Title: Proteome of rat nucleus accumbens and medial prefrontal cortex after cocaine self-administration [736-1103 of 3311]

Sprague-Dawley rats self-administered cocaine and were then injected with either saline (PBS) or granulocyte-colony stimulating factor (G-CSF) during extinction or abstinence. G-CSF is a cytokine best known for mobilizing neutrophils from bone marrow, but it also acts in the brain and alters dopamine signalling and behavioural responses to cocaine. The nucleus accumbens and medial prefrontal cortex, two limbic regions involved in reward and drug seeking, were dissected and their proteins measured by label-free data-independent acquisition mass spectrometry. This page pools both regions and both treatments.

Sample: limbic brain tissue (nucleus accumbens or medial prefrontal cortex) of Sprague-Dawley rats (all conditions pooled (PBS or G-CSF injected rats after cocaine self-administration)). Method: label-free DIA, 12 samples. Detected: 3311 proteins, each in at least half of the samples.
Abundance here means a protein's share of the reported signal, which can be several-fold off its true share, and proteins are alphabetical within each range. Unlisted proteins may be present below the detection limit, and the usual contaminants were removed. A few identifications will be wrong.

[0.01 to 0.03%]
- Abcb8
- Acsf2
- Acsl1
- Actr10
- Actr3b
- Adap1
- Adh5
- Adsl
- Agap2
- Agap3
- Agk
- Ak4
- Akap5
- Akr7a2
- Aldh1l1
- Aldh4a1
- Aldh7a1
- Anxa4
- Ap1m1
- Ap2s1
- Apoo
- Aprt
- Arf5
- Arf6
- Arhgap1
- Arhgap35
- Arhgap44
- Arl3
- Arl8b
- Arpc5
- Atp1b3
- Atp5if1
- Atp5mk
- Bcas1
- Blvra
- Bpnt1
- Brk1
- Capn2
- Capza1
- Cd200
- Cdc37
- Cdh2
- Celf2
- Cfl2
- Chchd3
- Chchd6
- Ckap5
- Clasp2
- Cluh
- Cnn3
- Copa
- Copb1
- Cops4
- Coro2b
- Cotl1
- Cox7a2
- Cox7a2l
- Cpe
- Cplx1
- Cpne5
- Csrp1
- Cst3
- Ctnna2
- Ctnnd2
- Ctsb
- Cttn
- Cul3
- Cyp46a1
- Dars1
- Dclk2
- Dctn4
- Ddah2
- Ddost
- Dgki
- Diaph1
- Dlg1
- Dlg3
- Dnaja2
- Dnpep
- Dpp3
- Dusp3
- Dync1i1
- Dync1li2
- Dynll2
- Dynlrb1
- Eef1b2
- Eef1d
- Eif3a
- Eif4a1
- Eif4a2
- Eif4b
- Eif4h
- Eif5
- Epb41l2
- Epm2aip1
- Epn1
- Eps15l1
- Erc2
- Etfa
- Etfb
- Fabp7
- Fam49a
- Fbxo2
- Fbxo41
- Fis1
- G6pdx
- Gabbr1
- Ganab
- Gas7
- Gdap1l1
- Get3
- Gja1
- Glod4
- GLTP
- Gmfb
- Gnai3
- Gnas
- Gnb5
- Gng3
- Gpd1l
- Grb2
- Gria1
- Grin1
- Grin2b
- Grm3
- Gsk3a
- Gsn
- Gsta3
- H1-1
- Hagh
- Hars
- Hba-a2
- Hba1
- Hebp1
- Hepacam
- Hibadh
- Hmgb1
- Hnrnpa3
- Hnrnph1
- Hnrnph2
- Hnrnpr
- Hnrnpul2
- Hp1bp3
- Hpca
- Hpcal1
- Hsbp1
- Hspa2
- Hyou1
- Ina
- Inpp4a
- Iqsec1
- Itpa
- Ivd
- Kcnab2
- Khsrp
- Kif1a
- Kif2a
- Kif5c
- Lap3
- Lingo1
- Lmnb1
- LOC100363782
- Lonp1
- M0R6Y8 (Phosphoglycerate kinase)
- Map1lc3a
- Mapre2
- Mtch1
- Mthfd1
- Mtx2
- Myef2
- Myh9
- Myl12b
- Myo18a
- Nap1l4
- Nckipsd
- Ndrg3
- Ndrg4
- Ndufa11
- Ndufa6
- Ndufa7
- Ndufb7
- Ndufb8
- Ndufc2
- Ndufs5
- Nipsnap2
- Nisch
- Nlgn3
- Nnt
- Npm1
- Nptx1
- Nptxr
- Nrxn1
- Nrxn3
- Nt5dc3
- Ntrk2
- Oga
- Ogdhl
- Osbpl1a
- Pak1
- Pcdh1
- Pdcd5
- Pde1a
- Pfas
- Pgd
- Pgls
- Pgm3
- Phactr1
- Phyhipl
- Pitpnm1
- Pklr
- Pld3
- Pnck
- Pnpla8
- Por
- Ppa1
- Ppfia3
- Ppm1e
- Ppm1h
- Ppp1ca
- Ppp1cb
- Ppp1r12b
- Ppp1r9a
- Ppp1r9b
- Ppp2r2a
- Ppp2r5d
- Ppp2r5e
- Ppp5c
- Ppt1
- Prdx4
- Prkacb
- Prkca
- Prkce
- Prnp
- Prpsap2
- Prxl2a
- Psd3
- Psma3
- Psma4
- Psma5
- Psmb1
- Psmb4
- Psmb5
- Psmb6
- Psmc1
- Psmd1
- Psmd11
- Psmd3
- Psmd7
- Ptgr2
- Ptms
- Ptpn11
- Ptprs
- Pycr3
- Pygl
- Rab3c
- Rab5b
- Rab5c
- Rab6a
- Rab6b
- Rabggta
- Ranbp1
- Rap1gap
- Rap2b
- Rars1
- Reep5
- Relch
- Rgs7
- Rnf14
- Rnh1
- Rogdi
- Rpl11
- Rpl12
- Rpl24
- Rpl26-ps2
- Rpl27
- Rpl3
- Rpl34
- Rpl5
- Rpl6
- Rpl7
- Rpl8
- Rpn1
- Rps11
- Rps13
- Rps14
- Rps17
- Rps19
- Rps21
- Rps23
- Rps24
- Rps28
- Rps5
- Rps6
- Rtraf
- Ryr2
- Samm50
- Scai
- Scamp1
- Scn2a
- Scp2
- Sec14l2
- Sec23a
- Sec31a
- Septin9
- Sh3gl1
- Sh3gl3
- Shank1
- Shank3
- Slc1a4
- Slc4a10
- Slc6a11
- Slc8a1
- Snd1
- Snrpd3
- Snrpe
- Sorbs2
- Srpra
- Srsf1
- Srsf7
- St13
- Stmn2
- Stx12
- Stxbp5
- Sub1
- Syncrip
- Synpr
- Thop1
- Timm13
- Tollip
- Tomm34
- Tpm1
- Tprg1l
- Tpt1
- Trim3
- Tst
- Txnl1
- Ube2m
- Ube2o
- Ugp2
- Unc13a
- Uqcrb
- Uqcrq
- Uso1
- Usp9x
- Vat1l
- Vcl
- Vps26b
- Vps29
- Wdr13
- Wdr47
- Xpnpep1
- Xpo1

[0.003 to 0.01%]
- Coro1b
- Elavl1
- Hapln4
- Hint2
- Irgq
- LOC103690005
- Me2
- Pip4k2b
- Prkaca
- Ptbp2
- Rpl23
- Rpl31
- Rpn2
- Rps15a
- Sfxn5
- Slc27a1